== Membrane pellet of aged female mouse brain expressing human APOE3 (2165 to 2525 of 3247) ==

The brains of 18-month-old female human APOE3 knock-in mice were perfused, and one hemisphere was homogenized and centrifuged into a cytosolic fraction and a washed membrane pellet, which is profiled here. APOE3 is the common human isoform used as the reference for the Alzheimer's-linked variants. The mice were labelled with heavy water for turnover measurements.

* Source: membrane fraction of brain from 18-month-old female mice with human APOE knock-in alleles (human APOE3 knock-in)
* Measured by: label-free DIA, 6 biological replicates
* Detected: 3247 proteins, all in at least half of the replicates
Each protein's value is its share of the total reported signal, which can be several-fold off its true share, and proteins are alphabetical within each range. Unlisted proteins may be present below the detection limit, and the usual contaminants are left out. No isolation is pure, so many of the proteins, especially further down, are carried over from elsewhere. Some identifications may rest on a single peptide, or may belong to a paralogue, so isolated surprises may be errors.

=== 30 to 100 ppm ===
* Abhd11, sn-1-specific diacylglycerol lipase ABHD11
* Abhd14b, Putative protein-lysine deacylase ABHD14B
* Acaca, Acetyl-CoA carboxylase 1
* Acin1, Apoptotic chromatin condensation inducer in the nucleus
* Acox1, Peroxisomal acyl-coenzyme A oxidase 1
* Acsf3, Malonate--CoA ligase ACSF3, mitochondrial
* Acsl3, Fatty acid CoA ligase Acsl3
* Actr10, Actin-related protein 10
* Adgrb1, Adhesion G protein-coupled receptor B1
* Adgrl2, Adhesion G protein-coupled receptor L2
* Adss2, Adenylosuccinate synthetase isozyme 2
* Agap1, Arf-GAP with GTPase, ANK repeat and PH domain-containing protein 1
* Agfg1, Arf-GAP domain and FG repeat-containing protein 1
* Agpat5, 1-acyl-sn-glycerol-3-phosphate acyltransferase epsilon
* Alad, Delta-aminolevulinic acid dehydratase
* Amer2, APC membrane recruitment protein 2
* Aplp2, Amyloid beta precursor like protein 2
* Appl1, DCC-interacting protein 13-alpha
* Arhgef9, Rho guanine nucleotide exchange factor 9
* Arl1, ADP-ribosylation factor-like protein 1
* Atp2c1, Calcium-transporting ATPase type 2C member 1
* Atp5f1e, ATP synthase F(1) complex subunit epsilon, mitochondrial
* Atp5mc2, ATP synthase F(0) complex subunit C2, mitochondrial
* Atxn10, Ataxin-10
* Bcap31, B-cell receptor-associated protein 31
* Blmh, Bleomycin hydrolase
* Bpnt1, 3'(2'),5'-bisphosphate nucleotidase 1
* Btbd8, BTB/POZ domain-containing protein 8
* Btf3, Transcription factor BTF3
* Bub3, Mitotic checkpoint protein BUB3
* Cacnb3, Voltage-dependent L-type calcium channel subunit beta-3
* Cadps2, Calcium-dependent secretion activator 2
* Calcoco1, Calcium-binding and coiled-coil domain-containing protein 1
* Calu, Calumenin
* Camsap3, Calmodulin-regulated spectrin-associated protein 3
* Capn2, Calpain-2 catalytic subunit
* Caprin1, Caprin-1
* Carhsp1, Calcium-regulated heat stable protein 1
* Cars1, Cysteine--tRNA ligase, cytoplasmic
* Cat, Catalase
* Cbr3, Carbonyl reductase [NADPH] 3
* Ccar2, Cell cycle and apoptosis regulator protein 2
* Cdc42se2, CDC42 small effector protein 2
* Cdc5l, Cell division cycle 5-like protein
* Cdv3, Protein CDV3
* Cep170, Centrosomal protein of 170 kDa
* Cfap36, Cilia- and flagella-associated protein 36
* Chrm4, Muscarinic acetylcholine receptor M4
* Clic4, Chloride intracellular channel protein 4
* Clptm1, Putative lipid scramblase CLPTM1
* Cmip, C-Maf-inducing protein
* Cnnm2, Metal transporter CNNM2
* Coasy, Bifunctional coenzyme A synthase
* Copg1, Coatomer subunit gamma-1
* Cops7a, COP9 signalosome complex subunit 7a
* Coro2a, Coronin-2A
* Coro6, Coronin-6
* Cox7c, Cytochrome c oxidase subunit 7C, mitochondrial
* Cpne2, Copine-2
* Crkl, Crk-like protein
* Crocc, Rootletin
* Cryz, Quinone oxidoreductase
* Cryzl2, Quinone oxidoreductase-like protein 2
* Cstb, Cystatin-B
* Cstf2, Cleavage stimulation factor subunit 2
* Ctbp2, C-terminal-binding protein 2
* Ctsb, Cathepsin B
* Cul1, Cullin-1
* Cul5, Cullin-5
* Dab2ip, Disabled homolog 2-interacting protein
* Dad1, Dolichyl-diphosphooligosaccharide--protein glycosyltransferase subunit DAD1
* Dcaf7, DDB1- and CUL4-associated factor 7
* Ddx50, ATP-dependent RNA helicase DDX50
* Dek, Protein DEK
* Dgki, Diacylglycerol kinase iota
* Dip2a, Disco-interacting protein 2 homolog A
* Dnajb4, DnaJ homolog subfamily B member 4
* Dock4, Dedicator of cytokinesis protein 4
* Drg1, Developmentally-regulated GTP-binding protein 1
* Dusp3, Dual specificity protein phosphatase 3
* Echdc1, Ethylmalonyl-CoA decarboxylase
* Eif3d, Eukaryotic translation initiation factor 3 subunit D
* Eif3i, Eukaryotic translation initiation factor 3 subunit I
* Eif3l, Eukaryotic translation initiation factor 3 subunit L
* Eif4a1, Eukaryotic initiation factor 4A-I
* Elavl2, ELAV-like protein 2
* Elavl3, ELAV-like protein 3
* Elfn2, Protein phosphatase 1 regulatory subunit 29
* Elmod1, ELMO domain-containing protein 1
* Emc2, ER membrane protein complex subunit 2
* Emc3, ER membrane protein complex subunit 3
* Enoph1, Enolase-phosphatase E1
* Ephb2, Ephrin type-B receptor 2
* Eps15, Epidermal growth factor receptor substrate 15
* Erbin, Erbin
* Ergic3, Endoplasmic reticulum-Golgi intermediate compartment protein 3
* Ermp1, Endoplasmic reticulum metallopeptidase 1
* Fabp3, Fatty acid-binding protein, heart
* Fabp7, Fatty acid-binding protein, brain
* Fbxl16, F-box/LRR-repeat protein 16
* Fdps, Farnesyl pyrophosphate synthase
* Fermt2, Fermitin family homolog 2
* Fgf12, Fibroblast growth factor 12
* Fgf14, Fibroblast growth factor 14
* Fkbp3, Peptidyl-prolyl cis-trans isomerase FKBP3
* Flad1, FAD synthase
* Flii, Protein flightless-1 homolog
* Flnb, Filamin-B
* Folh1, Glutamate carboxypeptidase 2
* Fxr2, RNA-binding protein FXR2
* Gabra3, Gamma-aminobutyric acid receptor subunit alpha-3
* Gabrb1, Gamma-aminobutyric acid receptor subunit beta-1
* Gak, Cyclin-G-associated kinase
* Gatd1, Glutamine amidotransferase-like class 1 domain-containing protein 1
* Gcat, 2-amino-3-ketobutyrate coenzyme A ligase, mitochondrial
* Gcn1, Stalled ribosome sensor GCN1
* Gfm1, Elongation factor G, mitochondrial
* Gjc2, Gap junction gamma-2 protein
* Glrx, Glutaredoxin-1
* Glrx3, Glutaredoxin-3
* Gnb3, Guanine nucleotide-binding protein G(I)/G(S)/G(T) subunit beta-3
* Gng4, Guanine nucleotide-binding protein G(I)/G(S)/G(O) subunit gamma-4
* Gpc5, Glypican-5
* Gpr37l1, G-protein coupled receptor 37-like 1
* Gps1, COP9 signalosome complex subunit 1
* Gpsm1, G-protein-signaling modulator 1
* Grik2, Glutamate receptor ionotropic, kainate 2
* Grm5, Metabotropic glutamate receptor 5
* Gtpbp1, GTP-binding protein 1
* Hcn4, Potassium/sodium hyperpolarization-activated cyclic nucleotide-gated channel 4
* Hexb, Beta-hexosaminidase subunit beta
* Hgs, Hepatocyte growth factor-regulated tyrosine kinase substrate
* Hook3, Protein Hook homolog 3
* Hsdl2, Hydroxysteroid dehydrogenase-like protein 2
* Hspa12b, Heat shock 70 kDa protein 12B
* Htt, Huntingtin
* Huwe1, E3 ubiquitin-protein ligase HUWE1
* Iba57, Iron-sulfur cluster assembly factor IBA57, mitochondrial
* Ighm, Immunoglobulin heavy constant mu
* Inpp1, Inositol polyphosphate 1-phosphatase
* Ipo9, Importin-9
* Irgm1, Immunity-related GTPase family M protein 1
* Isca1, Iron-sulfur cluster assembly 1 homolog, mitochondrial
* Itga6, Integrin alpha-6
* Kcnip4, Kv channel-interacting protein 4
* Kcnj3, G protein-activated inward rectifier potassium channel 1
* Kiaa0513, Uncharacterized protein KIAA0513
* Kif1a, Kinesin-like protein KIF1A
* Kit, Mast/stem cell growth factor receptor Kit
* Lamp1, Lysosome-associated membrane glycoprotein 1
* Lamtor2, Ragulator complex protein LAMTOR2
* Lin7c, Protein lin-7 homolog C
* Lnpep, Leucyl-cystinyl aminopeptidase
* Lrrc4c, Leucine-rich repeat-containing protein 4C
* Lrrtm2, Leucine-rich repeat transmembrane neuronal protein 2
* Lsm7, U6 snRNA-associated Sm-like protein LSm7
* Macrod1, ADP-ribose glycohydrolase MACROD1
* Map6d1, MAP6 domain-containing protein 1
* Mapk8ip3, C-Jun-amino-terminal kinase-interacting protein 3
* Mark1, Serine/threonine-protein kinase MARK1
* Mia3, Transport and Golgi organization protein 1 homolog
* Mob4, MOB-like protein phocein
* Mobp, Myelin-associated oligodendrocyte basic protein
* Mpc1, Mitochondrial pyruvate carrier 1
* Mpdz, Multiple PDZ domain protein
* Mrpl21, Large ribosomal subunit protein bL21m
* Mrpl46, Large ribosomal subunit protein mL46
* Mrpl53, Large ribosomal subunit protein mL53
* Mrps22, Small ribosomal subunit protein mS22
* Mrps28, Small ribosomal subunit protein bS1m
* Mrps5, Small ribosomal subunit protein uS5m
* Mtss2, Protein MTSS 2
* Mybbp1a, Myb-binding protein 1A
* Myl6b, Myosin light chain 6B
* Myo1b, Unconventional myosin-Ib
* Naca, Nascent polypeptide-associated complex subunit alpha, muscle-specific form
* Ncstn, Nicastrin
* Ndufaf3, NADH dehydrogenase [ubiquinone] 1 alpha subcomplex assembly factor 3
* Neo1, Neogenin
* Nme3, Nucleoside diphosphate kinase 3
* Nmt1, Glycylpeptide N-tetradecanoyltransferase 1
* Nos1, Nitric oxide synthase 1
* Nt5m, 5'(3')-deoxyribonucleotidase, mitochondrial
* Ntrk3, NT-3 growth factor receptor
* Olfm2, Noelin-2
* Osbpl6, Oxysterol-binding protein-related protein 6
* Pacsin2, Protein kinase C and casein kinase substrate in neurons protein 2
* Pafah1b3, Platelet-activating factor acetylhydrolase IB subunit alpha1
* Paics, Bifunctional phosphoribosylaminoimidazole carboxylase/phosphoribosylaminoimidazole succinocarboxamide synthetase
* Pam16, Mitochondrial import inner membrane translocase subunit TIM16
* Pdia4, Protein disulfide-isomerase A4
* Pex5, Peroxisomal targeting signal 1 receptor
* Pfdn2, Prefoldin subunit 2
* Pgap1, GPI inositol-deacylase
* Pgd, 6-phosphogluconate dehydrogenase, decarboxylating
* Pip4k2c, Phosphatidylinositol 5-phosphate 4-kinase type-2 gamma
* Plcl2, Inactive phospholipase C-like protein 2
* Plgrkt, Plasminogen receptor (KT)
* Plxna2, Plexin-A2
* Pmpcb, Mitochondrial-processing peptidase subunit beta
* Pnpla8, Calcium-independent phospholipase A2-gamma
* Ppm1l, Protein phosphatase 1L
* Ppp1r12a, Protein phosphatase 1 regulatory subunit 12A
* Ppp2r1b, Serine/threonine-protein phosphatase 2A 65 kDa regulatory subunit A beta isoform
* Prelp, Prolargin
* Prickle2, Prickle-like protein 2
* Prkcd, Protein kinase C delta type
* Prp4k, Serine/threonine-protein kinase PRP4 homolog
* Prr7, Proline-rich protein 7
* Psmb5, Proteasome subunit beta type-5
* Psmd9, 26S proteasome non-ATPase regulatory subunit 9
* Ptcd3, Small ribosomal subunit protein mS39
* Ptp4a1, Protein tyrosine phosphatase type IVA 1
* Purb, Transcriptional regulator protein Pur-beta
* Pycr3, Pyrroline-5-carboxylate reductase 3
* Rab11fip2, Rab11 family-interacting protein 2
* Rab44, Ras-related protein Rab-44
* Ranbp2, E3 SUMO-protein ligase RanBP2
* Rap1gap2, Rap1 GTPase-activating protein 2
* Rars1, Arginine--tRNA ligase, cytoplasmic
* Rars2, Probable arginine--tRNA ligase, mitochondrial
* Rbm25, RNA-binding protein 25
* Rdh11, Retinol dehydrogenase 11
* Rims2, Regulating synaptic membrane exocytosis protein 2
* Rmnd1, Required for meiotic nuclear division protein 1 homolog
* Rp2, Protein XRP2
* Rps21, Small ribosomal subunit protein eS21
* Rps6ka5, Ribosomal protein S6 kinase alpha-5
* Rras2, Ras-related protein R-Ras2
* RtcA, RNA 3'-terminal phosphate cyclase
* Sars2, Serine--tRNA ligase, mitochondrial
* Sec14l2, SEC14-like protein 2
* Sec23a, Protein transport protein Sec23A
* Sec31a, Protein transport protein Sec31A
* Sec63, Translocation protein SEC63 homolog
* Selenot, Thioredoxin reductase-like selenoprotein T
* Sema4a, Semaphorin-4A
* Sema7a, Semaphorin-7A
* Setd7, Histone-lysine N-methyltransferase SETD7
* Sf3a3, Splicing factor 3A subunit 3
* Sh3gl3, Endophilin-A3
* Shisa6, Protein shisa-6
* Sirt3, NAD-dependent protein deacetylase sirtuin-3
* Slc12a7, Solute carrier family 12 member 7
* Slc12a9, Solute carrier family 12 member 9
* Slc16a1, Monocarboxylate transporter 1
* Slc1a1, Excitatory amino acid transporter 3
* Slc24a4, Sodium/potassium/calcium exchanger 4
* Slc2a13, Proton myo-inositol cotransporter
* Slc30a1, Proton-coupled zinc antiporter SLC30A1
* Slc44a2, Choline transporter-like protein 2
* Slc7a11, Cystine/glutamate transporter
* Slc7a8, Large neutral amino acids transporter small subunit 2
* Smap2, Stromal membrane-associated protein 2
* Smarca4, SWI/SNF-related matrix-associated actin-dependent regulator of chromatin subfamily A member 4
* Smarcd1, SWI/SNF-related matrix-associated actin-dependent regulator of chromatin subfamily D member 1
* Smc3, Structural maintenance of chromosomes protein 3
* Snx3, Sorting nexin-3
* Spag9, C-Jun-amino-terminal kinase-interacting protein 4
* Spg7, Mitochondrial inner membrane m-AAA protease component paraplegin
* Sqor, Sulfide:quinone oxidoreductase, mitochondrial
* Srp14, Signal recognition particle 14 kDa protein
* Srprb, Signal recognition particle receptor subunit beta
* Srrm2, Serine/arginine repetitive matrix protein 2
* Srsf2, Serine/arginine-rich splicing factor 2
* Ssbp1, Single-stranded DNA-binding protein, mitochondrial
* Stub1, E3 ubiquitin-protein ligase CHIP
* Sub1, Activated RNA polymerase II transcriptional coactivator p15
* Sugp2, SURP and G-patch domain-containing protein 2
* Sugt1, Protein SGT1 homolog
* Syt17, Synaptotagmin-17
* Taco1, Translational activator of cytochrome c oxidase 1
* Tapt1, Transmembrane anterior posterior transformation protein 1
* Tbc1d24, TBC1 domain family member 24
* Tesc, Calcineurin B homologous protein 3
* Thop1, Thimet oligopeptidase
* Tmed5, Transmembrane emp24 domain-containing protein 5
* Tmem121b, Transmembrane protein 121B
* Tomm40l, Mitochondrial import receptor subunit TOM40B
* Tor1aip1, Torsin-1A-interacting protein 1
* Tpp2, Tripeptidyl-peptidase 2
* Tppp3, Tubulin polymerization-promoting protein family member 3
* Traf3, TNF receptor-associated factor 3
* Trappc11, Trafficking protein particle complex subunit 11
* Trp53i11, Tumor protein p53-inducible protein 11
* Ttc19, Tetratricopeptide repeat protein 19, mitochondrial
* Txn2, Thioredoxin, mitochondrial
* Txndc12, Thioredoxin domain-containing protein 12
* Txnrd1, Thioredoxin reductase 1, cytoplasmic
* U2af1, Splicing factor U2AF 35 kDa subunit
* Uba6, Ubiquitin-like modifier-activating enzyme 6
* Ube2j1, Ubiquitin-conjugating enzyme E2 J1
* Ube2v2, Ubiquitin-conjugating enzyme E2 variant 2
* Uso1, General vesicular transport factor p115
* Usp14, Ubiquitin carboxyl-terminal hydrolase 14
* Vamp3, Vesicle-associated membrane protein 3
* Vcpip1, Deubiquitinating protein VCPIP1
* Vgf, Neurosecretory protein VGF
* Vps16, Vacuolar protein sorting-associated protein 16 homolog
* Vps18, Vacuolar protein sorting-associated protein 18 homolog
* Vps25, Vacuolar protein-sorting-associated protein 25
* Vps33a, Vacuolar protein sorting-associated protein 33A
* Vps39, Vam6/Vps39-like protein
* Wasl, Actin nucleation-promoting factor WASL
* Wdr13, WD repeat-containing protein 13
* Wdr48, WD repeat-containing protein 48
* Wipf3, WAS/WASL-interacting protein family member 3
* Zdhhc5, Palmitoyltransferase ZDHHC5
* Zfr, Zinc finger RNA-binding protein
* Znf207, BUB3-interacting and GLEBS motif-containing protein ZNF207

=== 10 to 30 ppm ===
* App, Amyloid-beta precursor protein
* Arhgap39, Rho GTPase-activating protein 39
* Atg9a, Autophagy-related protein 9A
* Atp8a2, Phospholipid-transporting ATPase IB
* Atpaf1, ATP synthase mitochondrial F1 complex assembly factor 1
* Bckdha, 2-oxoisovalerate dehydrogenase subunit alpha, mitochondrial
* C2cd4c, C2 calcium-dependent domain-containing protein 4C
* Camkk1, Calcium/calmodulin-dependent protein kinase kinase 1
* Cldn12, Claudin-12
* Cox15, Heme A synthase COX15
* Cpsf6, Cleavage and polyadenylation specificity factor subunit 6
* Dgkz, Diacylglycerol kinase zeta
* Dhrs4, Dehydrogenase/reductase SDR family member 4
* Dnajb6, DnaJ homolog subfamily B member 6
* Edc4, Enhancer of mRNA-decapping protein 4
* Fmn2, Formin-2
* Fxr1, RNA-binding protein FXR1
* Gaa, Lysosomal alpha-glucosidase
* Grm7, Metabotropic glutamate receptor 7
* Grm8, Metabotropic glutamate receptor 8
* Hhatl, Protein-cysteine N-palmitoyltransferase HHAT-like protein
* Iqgap2, Ras GTPase-activating-like protein IQGAP2
* Lemd3, Inner nuclear membrane protein Man1
* Lta4h, Leukotriene A-4 hydrolase
* Lyrm4, LYR motif-containing protein 4
* Mars2, Methionine--tRNA ligase, mitochondrial
* Mrpl28, Large ribosomal subunit protein bL28m
* Mrpl49, Large ribosomal subunit protein mL49
* Mrps15, Small ribosomal subunit protein uS15m
* Nherf2, Na(+)/H(+) exchange regulatory cofactor NHE-RF2
* Nup155, Nuclear pore complex protein Nup155
* Nup210, Nuclear pore membrane glycoprotein 210
* Pald1, Paladin
* Prep, Prolyl endopeptidase
* Psmd13, 26S proteasome non-ATPase regulatory subunit 13
* Psmd4, 26S proteasome non-ATPase regulatory subunit 4
* Rab22a, Ras-related protein Rab-22A
* Ranbp1, Ran-specific GTPase-activating protein
* Rnps1, RNA-binding protein with serine-rich domain 1
* Sdcbp, Syntenin-1
* Slc4a3, Anion exchange protein 3
* Slc6a7, Sodium-dependent proline transporter
* Smarcc2, SWI/SNF complex subunit SMARCC2
* Strap, Serine-threonine kinase receptor-associated protein
* Taldo1, Transaldolase
* Tnks1bp1, 182 kDa tankyrase-1-binding protein
* Trappc12, Trafficking protein particle complex subunit 12
* Tsc1, Hamartin
* Vamp4, Vesicle-associated membrane protein 4
* Vps50, Syndetin
* Vwf, von Willebrand factor